Sus scrofa UGGT1, UDP-glucose glycoprotein glucosyltransferase 1 [A0A287B9Y1]

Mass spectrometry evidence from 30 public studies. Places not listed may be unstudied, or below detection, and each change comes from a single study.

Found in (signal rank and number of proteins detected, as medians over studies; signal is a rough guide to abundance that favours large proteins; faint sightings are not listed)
- anterior pituitary cells	rank 76 of 6400 (1 study)
- pituitary gland	rank 110 of 6400 (1 study)
- heart left ventricle	rank 220 of 3500 (1 study)
- endometrium	rank 280 of 5100 (1 study)
- IPEC-J2 cells (Sus scrofa with Salmonella enterica)	rank 180 of 2100 (1 study)
- heart	rank 240 of 2400 (1 study)
- longissimus dorsi muscle	rank 400 of 5100 (1 study)
- IPEC-J2 cells	rank 270 of 2000 (1 study)
- pancreas	rank 580 of 6500 (2 studies, 530 to 640)
- pancreatic ductal organoids	rank 690 of 8300 (1 study)
- ileum	rank 440 of 3300 (1 study)
- lung lower lobe	rank 570 of 3200 (1 study)
- lung upper lobe	rank 580 of 2900 (1 study)
- bladder urothelium	rank 260 of 490 (1 study)
- jejunum	rank 740 of 3500 (1 study)
- breast	rank 590 of 2200 (1 study)
- airway leukocytes	rank 620 of 2400 (1 study)
- lung	rank 860 of 4200 (2 studies, 840 to 880)
- liver	rank 810 of 3700 (2 studies, 220 to 1400)
- vocal fold	rank 530 of 1600 (1 study)
- peripheral blood mononuclear cells	rank 720 of 2800 (1 study)
- caudate nucleus	rank 1000 of 5100 (1 study)
- granulosa cells	rank 890 of 3100 (1 study)
- cecum	rank 960 of 3500 (1 study)
- distal colon	rank 920 of 3200 (1 study)
- stomach pylorus	rank 910 of 3000 (1 study)
- left ventricle	rank 1200 of 5000 (1 study)
- cerebral cortex	rank 1100 of 4600 (1 study)
- right atrium	rank 1300 of 5200 (1 study)
- left atrium	rank 1300 of 5200 (1 study)
- right ventricle	rank 1300 of 5000 (1 study)
- duodenum	rank 1200 of 3500 (1 study)
- kidney	rank 1200 of 3300 (1 study)
- lung	rank 1400 of 4600 (1 study)
- artery	rank 1200 of 2100 (1 study)
- oocytes	rank 1100 of 1700 (1 study)
- proximal colon	rank 1500 of 3500 (1 study)
- fermented sausage (Sus scrofa with Lactococcus lactis)	rank 1300 of 1900 (1 study)
- skeletal muscle	rank 1700 of 3000 (1 study)
- stomach fundus	rank 1600 of 2400 (1 study)

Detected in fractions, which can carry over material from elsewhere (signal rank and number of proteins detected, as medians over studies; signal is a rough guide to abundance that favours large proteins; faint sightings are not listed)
- liver, microsomes	rank 420 of 1800 (1 study)

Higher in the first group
- abdominal sepsis with early APRV vs sham laparotomy, in blood plasma of female Yorkshire pigs depleted of abundant proteins, 36 h into the experiment: 1.8-fold (n=4)
- Duchenne muscular dystrophy model (DMD exon 52 deletion) vs wild type, in skeletal muscle (tibialis cranialis) of 3.5-month-old pigs: 1.5-fold (n=3)